**LOC100781142, Actin, Glycine max [I1JNK9]**

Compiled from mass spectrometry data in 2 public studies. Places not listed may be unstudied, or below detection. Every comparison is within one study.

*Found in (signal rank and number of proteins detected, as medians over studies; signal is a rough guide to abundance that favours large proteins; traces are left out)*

radicle | #16 of 3100 (1 study)
alternative protein food | #470 of 4300 (1 study)

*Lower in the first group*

radicles of germinating soybean seeds; 50 mM CaCl2 vs water: 1.8-fold (n=3)